Proteome of the trigeminal ganglion in sham-operated male Sprague-Dawley rats (rows 1–240 of 4812)

Male Sprague-Dawley rats underwent a sham operation through the mouth, and their trigeminal ganglia were collected seven days later. This sham served as the control for a chronic constriction injury of the infraorbital nerve, which is used to model trigeminal neuralgia. The ganglion contains sensory neuron cell bodies, satellite glia, and myelinating Schwann cells.

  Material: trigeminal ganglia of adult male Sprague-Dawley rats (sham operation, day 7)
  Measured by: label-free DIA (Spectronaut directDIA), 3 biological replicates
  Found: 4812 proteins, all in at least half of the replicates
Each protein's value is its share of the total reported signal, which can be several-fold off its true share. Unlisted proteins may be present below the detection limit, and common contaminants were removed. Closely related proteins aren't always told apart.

gene	protein id	protein	share (%)
Mbp	P02688	Myelin basic protein	2.5
Gfap	P47819	Glial fibrillary acidic protein	2.2
Plp1	P60203	Myelin proteolipid protein	2.1
Mpz	P06907	Myelin protein P0	1.9
Actb	P60711	Actin, cytoplasmic 1	1.8
Nefl	P19527	Neurofilament light polypeptide	1.5
Nefm	P12839	Neurofilament medium polypeptide	1.4
Gapdh	P04797	Glyceraldehyde-3-phosphate dehydrogenase	1.1
Nefh	A0A8I6APA7	Neurofilament heavy chain	1.1
Cnp	P13233	2',3'-cyclic-nucleotide 3'-phosphodiesterase	1
Tuba1b	Q6P9V9	Tubulin alpha-1B chain	0.93
Tubb5	P69897	Tubulin beta-5 chain	0.88
Vim	P31000	Vimentin	0.83
Nxn	A0A8I6A4C2	Nucleoredoxin	0.82
Atp1a2	P06686	Sodium/potassium-transporting ATPase subunit alpha-2	0.77
Rps27a	P62982	Ubiquitin-ribosomal protein eS31 fusion protein	0.74
Hspa8	P63018	Heat shock cognate 71 kDa protein	0.73
Q00715	Q00715	Histone H2B type 1	0.72
Pkm	P11980	Pyruvate kinase PKM	0.64
Ppia	P10111	Peptidyl-prolyl cis-trans isomerase A	0.64
Mdh1	O88989	Malate dehydrogenase, cytoplasmic	0.63
Dpysl2	A0A8I6ANE0	Dihydropyrimidinase-related protein 2	0.63
Ldhb	P42123	L-lactate dehydrogenase B chain	0.62
Prx	Q63425	Periaxin	0.61
Ckb	P07335	Creatine kinase B-type	0.58
Pebp1	P31044	Phosphatidylethanolamine-binding protein 1	0.55
Atp5f1b	P10719	ATP synthase F(1) complex catalytic subunit beta, mitochondrial	0.51
Tubb6	A6IXU7	Tubulin beta chain	0.49
H2aj	A9UMV8	Histone H2A.J	0.47
Anxa5	P14668	Annexin A5	0.44
Eef1a1	P62630	Elongation factor 1-alpha 1	0.44
Mog	Q63345	Myelin-oligodendrocyte glycoprotein	0.44
Atp5f1a	P15999	ATP synthase F(1) complex subunit alpha, mitochondrial	0.44
Hsp90ab1	P34058	Heat shock protein HSP 90-beta	0.43
Prph	F1M7P4	Peripherin	0.42
Atp1b1	P07340	Sodium/potassium-transporting ATPase subunit beta-1	0.4
Aldoa	P05065	Fructose-bisphosphate aldolase A	0.38
Atp1a1	P06685	Sodium/potassium-transporting ATPase subunit alpha-1	0.36
Eno1	P04764	Alpha-enolase	0.35
Mag	P07722	Myelin-associated glycoprotein	0.34
Mdh2	P04636	Malate dehydrogenase, mitochondrial	0.32
Tubb4b	Q6P9T8	Tubulin beta-4B chain	0.31
Mif	P30904	Macrophage migration inhibitory factor	0.3
Tuba4a	Q5XIF6	Tubulin alpha-4A chain	0.29
Cfl1	P45592	Cofilin-1	0.29
Crmp1	Q62950	Dihydropyrimidinase-related protein 1	0.27
Got2	P00507	Aspartate aminotransferase, mitochondrial	0.27
Sirt2	A0A8L2UN46	NAD-dependent protein deacetylase sirtuin-2	0.26
Uchl1	Q00981	Ubiquitin carboxyl-terminal hydrolase isozyme L1	0.26
Atp1a4	Q64541	Sodium/potassium-transporting ATPase subunit alpha-4	0.26
H1-4	P15865	Histone H1.4	0.26
Slc25a5	Q09073	ADP/ATP translocase 2	0.26
Sncg	A0A0G2K0T6	Synuclein, gamma	0.25
Ldha	P04642	L-lactate dehydrogenase A chain	0.25
Gnb2	P54313	Guanine nucleotide-binding protein G(I)/G(S)/G(T) subunit beta-2	0.23
Slc25a4	Q05962	ADP/ATP translocase 1	0.23
Ywhae	P62260	14-3-3 protein epsilon	0.23
Anxa2	Q07936	Annexin A2	0.22
Tf	P12346	Serotransferrin	0.21
Col1a2	P02466	Collagen alpha-2(I) chain	0.21
Arhgdia	Q5XI73	Rho GDP-dissociation inhibitor 1	0.2
Aco2	Q9ER34	Aconitate hydratase, mitochondrial	0.2
Ywhaz	P63102	14-3-3 protein zeta/delta	0.2
Ahnak2	A0A8I6AAE1	AHNAK nucleoprotein 2	0.2
Prdx2	A0A0G2JSH9	Peroxiredoxin-2	0.2
Ina	P23565	Alpha-internexin	0.19
Ywhag	P61983	14-3-3 protein gamma	0.19
Park7	O88767	Parkinson disease protein 7 homolog	0.18
Cox4i1	P10888	Cytochrome c oxidase subunit 4 isoform 1, mitochondrial	0.18
Prdx6	O35244	Peroxiredoxin-6	0.18
Epb41l2	A0A0G2K162	Erythrocyte membrane protein band 4.1-like 2	0.18
Hspe1	P26772	10 kDa heat shock protein, mitochondrial	0.18
Anxa6	A0A8I5ZMD4	Annexin	0.18
Calm1/Calm2/Calm3	P0DP29	Calmodulin-1	0.18
Got1	P13221	Aspartate aminotransferase, cytoplasmic	0.17
Lgals1	P11762	Galectin-1	0.17
Ahsg	P24090	Alpha-2-HS-glycoprotein	0.17
Atp1a3	P06687	Sodium/potassium-transporting ATPase subunit alpha-3	0.17
Prdx5	A0A8I5ZR89	Peroxiredoxin-5	0.17
Nsf	Q9QUL6	Vesicle-fusing ATPase	0.17
Endod1	D3ZIP8	Endonuclease domain containing 1	0.16
Aldoc	P09117	Fructose-bisphosphate aldolase C	0.16
Col1a1	P02454	Collagen alpha-1(I) chain	0.16
Pygm	A0A8I6A2T3	Alpha-1,4 glucan phosphorylase	0.16
Akr1b1	P07943	Aldo-keto reductase family 1 member B1	0.16
Cs	Q8VHF5	Citrate synthase, mitochondrial	0.16
Glud1	P10860	Glutamate dehydrogenase 1, mitochondrial	0.16
Rab1A	Q6NYB7	Ras-related protein Rab-1A	0.16
Ywhah	P68511	14-3-3 protein eta	0.16
S100a6	P05964	Protein S100-A6	0.15
Pgk1	P16617	Phosphoglycerate kinase 1	0.15
Mapk3	P21708	Mitogen-activated protein kinase 3	0.15
Prdx1l1	A0A0G2K3Z9	Peroxiredoxin-1	0.15
Eno2	P07323	Gamma-enolase	0.15
Hsp90aa1	P82995	Heat shock protein HSP 90-alpha	0.15
Hspa12a	D3ZC55	Heat shock 70 kDa protein 12A	0.15
Pdia3	P11598	Protein disulfide-isomerase A3	0.15
Bcas1	A0A0G2K079	Brain enriched myelin associated protein 1	0.15
Stmn1	P13668	Stathmin	0.14
Sptan1	A0A0G2JTH0	Spectrin alpha chain, non-erythrocytic 1	0.14
Fabp5	P55053	Fatty acid-binding protein 5	0.14
Tubb3	Q4QRB4	Tubulin beta-3 chain	0.14
Marcks	P30009	Myristoylated alanine-rich C-kinase substrate	0.14
Vdac2	P81155	Non-selective voltage-gated ion channel VDAC2	0.14
Hnrnpa2b1	A7VJC2	Heterogeneous nuclear ribonucleoproteins A2/B1	0.14
Gsn	Q68FP1	Gelsolin	0.14
Dstn	Q7M0E3	Destrin	0.14
Pgam1	P25113	Phosphoglycerate mutase 1	0.14
Pmp2	D3ZFG5	Myelin P2 protein	0.13
Hsp90b1	Q66HD0	Endoplasmin	0.13
Vat1	Q3MIE4	Synaptic vesicle membrane protein VAT-1 homolog	0.13
Nid1	F1LM84	Nidogen 1	0.13
Sptbn1	G3V6S0	Spectrin beta chain	0.13
Gdi2	P50399	Rab GDP dissociation inhibitor beta	0.13
Ncam1	P13596	Neural cell adhesion molecule 1	0.13
Hspa5	P06761	Endoplasmic reticulum chaperone BiP	0.13
Rap1a	P62836	Ras-related protein Rap-1A	0.13
Ywhaq	P68255	14-3-3 protein theta	0.13
Tubb4a	A6KQR9	Tubulin beta chain	0.13
Atp1b2	P13638	Sodium/potassium-transporting ATPase subunit beta-2	0.13
Txn	P11232	Thioredoxin	0.13
Mug1	Q03626	Murinoglobulin-1	0.13
Map1b	P15205	Microtubule-associated protein 1B	0.13
Nme2	P19804	Nucleoside diphosphate kinase B	0.12
Gnao1	P59215	Guanine nucleotide-binding protein G(o) subunit alpha	0.12
Phgdh	O08651	D-3-phosphoglycerate dehydrogenase	0.12
Tpi1	P48500	Triosephosphate isomerase	0.12
Pfkm	A0A0G2KBC7	ATP-dependent 6-phosphofructokinase	0.12
Ahnak	A0A0G2JU96	AHNAK nucleoprotein	0.12
Gdi1	P50398	Rab GDP dissociation inhibitor alpha	0.12
Ddt	P80254	D-dopachrome decarboxylase	0.12
Sod1	P07632	Superoxide dismutase [Cu-Zn]	0.12
Cd9	P40241	CD9 antigen	0.12
Ak1	P39069	Adenylate kinase isoenzyme 1	0.12
Pygb	P53534	Glycogen phosphorylase, brain form	0.12
Dnm1	P21575	Dynamin-1	0.12
Plec	A0A0G2K5T2	Plectin	0.12
Fscn1	A0A8I6AK10	Fascin	0.12
Lamc1	F1MAA7	Laminin subunit gamma-1	0.11
Uqcrc2	P32551	Cytochrome b-c1 complex subunit 2, mitochondrial	0.11
Hspa2	P14659	Heat shock-related 70 kDa protein 2	0.11
Padi2	P20717	Protein-arginine deiminase type-2	0.11
Gpi	Q6P6V0	Glucose-6-phosphate isomerase	0.11
Tppp3	Q5PPN5	Tubulin polymerization-promoting protein family member 3	0.11
Tkt	P50137	Transketolase	0.11
Cltc	A0A8I6AGZ0	Clathrin heavy chain	0.11
Ckmt1	Q5BJT9	Creatine kinase U-type, mitochondrial	0.11
Tubb2b	Q3KRE8	Tubulin beta-2B chain	0.11
Pcbp1	A0A8I6AH91	Poly(rC) binding protein 1	0.11
Gnai2	P04897	Guanine nucleotide-binding protein G(i) subunit alpha-2	0.1
Map1a	P34926	Microtubule-associated protein 1A	0.1
Aldh1l1	P28037	Cytosolic 10-formyltetrahydrofolate dehydrogenase	0.1
A0A8I6GF99	A0A8I6GF99		0.1
F7FPP7	F7FPP7		0.1
Cd81	F7EXZ2	Tetraspanin	0.1
Rtn4	Q9JK11	Reticulon-4	0.1
Ddah2	Q6MG60	Putative hydrolase DDAH2	0.1
Wdr1	Q5RKI0	WD repeat-containing protein 1	0.098
Plcd1	P10688	1-phosphatidylinositol 4,5-bisphosphate phosphodiesterase delta-1	0.096
Pls3	Q63598	Plastin-3	0.095
Idh3a	Q99NA5	Isocitrate dehydrogenase [NAD] subunit alpha, mitochondrial	0.095
Fbxo2	A0A8I6A9Y7	F-box protein 2	0.094
Ndrg2	Q8VBU2	Protein NDRG2	0.093
Septin7	Q9WVC0	Septin-7	0.093
Dpysl5	Q9JHU0	Dihydropyrimidinase-related protein 5	0.093
Dpysl3	Q62952	Dihydropyrimidinase-related protein 3	0.092
Cox5b	P12075	Cytochrome c oxidase subunit 5B, mitochondrial	0.092
Rab5a	M0RC99	Ras-related protein Rab-5A	0.091
Glul	P09606	Glutamine synthetase	0.091
Dync1h1	M0R9X8	Cytoplasmic dynein 1 heavy chain 1	0.091
Cd59	P27274	CD59 glycoprotein	0.09
Vcp	P46462	Transitional endoplasmic reticulum ATPase	0.09
Idh2	P56574	Isocitrate dehydrogenase [NADP], mitochondrial	0.09
Ran	P62828	GTP-binding nuclear protein Ran	0.089
Atp5f1c	P35435	ATP synthase F(1) complex subunit gamma, mitochondrial	0.089
Eef2	P05197	Elongation factor 2	0.089
Ube2v1	A0A8I5ZLF5	Ubiquitin conjugating enzyme E2 V1	0.089
Uqcrfs1	P20788	Cytochrome b-c1 complex subunit Rieske, mitochondrial	0.087
Mt-co2	P00406	Cytochrome c oxidase subunit 2	0.087
Acta2	P62738	Actin, aortic smooth muscle	0.086
Fasn	P12785	Fatty acid synthase	0.086
Hk1	A0A8I5YBQ4	hexokinase	0.085
Cox5a	P11240	Cytochrome c oxidase subunit 5A, mitochondrial	0.084
Lamb2	P15800	Laminin subunit beta-2	0.083
Gstp1	P04906	Glutathione S-transferase P	0.082
A0A8I6AVL2	A0A8I6AVL2		0.081
Vapa	Q9Z270	Vesicle-associated membrane protein-associated protein A	0.081
Rab7a	P09527	Ras-related protein Rab-7a	0.08
S100a10	P05943	Protein S100-A10	0.08
Q66H18	Q66H18		0.08
Gnb1	P54311	Guanine nucleotide-binding protein G(I)/G(S)/G(T) subunit beta-1	0.08
Pcbp2	A0A8I6AGT9	Poly(rC) binding protein 2	0.08
Atp5f1d	G3V7Y3	ATP synthase F(1) complex subunit delta, mitochondrial	0.079
Hint1	P62959	Adenosine 5'-monophosphoramidase HINT1	0.079
Pdha1	A0A0G2JW90	Pyruvate dehydrogenase E1 component subunit alpha	0.079
Vat1l	M0R3N4	Vesicle amine transport 1-like	0.078
Apod	M0R4S2	Apolipoprotein D	0.078
Cadm4	Q1WIM1	Cell adhesion molecule 4	0.078
Canx	P35565	Calnexin	0.078
Arpc4	A0A8I6ALX8	Actin-related protein 2/3 complex subunit 4	0.078
Gstm1	P04905	Glutathione S-transferase Mu 1	0.077
Lmna	G3V8L3	Lamin A/C	0.077
Hspg2	A0A8I6ASH2	Basement membrane-specific heparan sulfate proteoglycan core protein	0.077
Hmgcs1	P17425	Hydroxymethylglutaryl-CoA synthase, cytoplasmic	0.077
Tpm4	P09495	Tropomyosin alpha-4 chain	0.076
Hspb1	G3V913	Heat shock protein beta-1	0.076
Stip1	O35814	Stress-induced-phosphoprotein 1	0.076
Hspa9	P48721	Stress-70 protein, mitochondrial	0.076
Phb1	P67779	Prohibitin 1	0.075
Lum	P51886	Lumican	0.075
Rps3	P62909	Small ribosomal subunit protein uS3	0.075
Dlat	P08461	Dihydrolipoyllysine-residue acetyltransferase component of pyruvate dehydrogenase complex, mitochondrial	0.074
Hspd1	P63039	60 kDa heat shock protein, mitochondrial	0.074
Ube2n	Q9EQX9	Ubiquitin-conjugating enzyme E2 N	0.074
Slc4a4	Q9JI66	Electrogenic sodium bicarbonate cotransporter 1	0.073
Dbi	P11030	Acyl-CoA-binding protein	0.073
Hadhb	Q60587	Trifunctional enzyme subunit beta, mitochondrial	0.073
A0A8I5ZUJ9	A0A8I5ZUJ9		0.072
Rac1	Q6RUV5	Ras-related C3 botulinum toxin substrate 1	0.071
Dcn	Q01129	Decorin	0.071
Stxbp1	P61765	Syntaxin-binding protein 1	0.071
Vdac3	Q9R1Z0	Non-selective voltage-gated ion channel VDAC3	0.071
Eif4a3	Q3B8Q2	Eukaryotic initiation factor 4A-III	0.071
Vdac1	Q9Z2L0	Non-selective voltage-gated ion channel VDAC1	0.07
Pea15	Q5U318	Astrocytic phosphoprotein PEA-15	0.07
Gsta3	P04904	Glutathione S-transferase alpha-3	0.07
Rap1gds1	A0A0G2K1D2	Rap1 GTPase-GDP dissociation stimulator 1	0.07
A0A8I6AQJ5	A0A8I6AQJ5		0.07
Slc6a11	P31647	Sodium- and chloride-dependent GABA transporter 3	0.07
Calr	P18418	Calreticulin	0.07
Hbb-b1	Q62669	Globin a1	0.069
Rhoa	A0A8L2QZ13	Ras homolog family member A	0.069
Lamb1	A0A8I5ZQ25	Laminin subunit beta-1	0.068
H4c2	P62804	Histone H4	0.068
Ca2	P27139	Carbonic anhydrase 2	0.067
Slc3a2	A0A0H2UHQ0	Amino acid transporter heavy chain SLC3A2	0.067
Rufy3	A0A8I6AK59	RUN and FYVE domain containing 3	0.067
Lama2	A0A0G2JWX2	Laminin subunit alpha 2	0.066
Hnrnpu	Q6IMY8	Heterogeneous nuclear ribonucleoprotein U	0.066
Eif4a2	Q5RKI1	Eukaryotic initiation factor 4A-II	0.066

Myelin basic protein, proteolipid protein and myelin protein P0 lead the list alongside glial fibrillary acidic protein and neurofilaments, as expected for a ganglion rich in myelinated fibres and glia.